Title: Fatty acids in MC38 tumors from high-fat-diet versus control-diet-fed C57BL/6 mice

Obesity is linked to more frequent and aggressive colorectal cancer. C57BL/6 mice were fed either a high-fat or a control diet starting at two months of age and then implanted with MC38 mouse colon adenocarcinoma cells. Tumors from the two diet groups, larger in high-fat-diet-fed mice, were resected whole, and their total fatty acids were measured by gas chromatography with flame ionization detection. The oleic acid increase the study reports in high-fat-diet tumors did not pass this comparison's test.

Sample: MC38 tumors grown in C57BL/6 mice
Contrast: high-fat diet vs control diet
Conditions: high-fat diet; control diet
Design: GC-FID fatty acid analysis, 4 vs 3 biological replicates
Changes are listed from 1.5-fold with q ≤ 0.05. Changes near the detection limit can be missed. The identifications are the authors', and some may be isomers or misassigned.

Of 15 compounds compared, none was higher and 1 lower in “high-fat diet” than in “control diet”.

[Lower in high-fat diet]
name	factor	same_direction_in
Docosahexaenoic acid	1.9-fold	4/4

Values are shares of total measured fatty acids, so the change is in proportion, not absolute amount. Docosahexaenoic acid, an omega-3 fatty acid that mammals obtain mainly from the diet or make slowly from alpha-linolenic acid, makes up a smaller share in tumors from high-fat-diet-fed mice. Whole tumors include host stroma and infiltrating cells, so the change may reflect host as well as tumor cell lipids.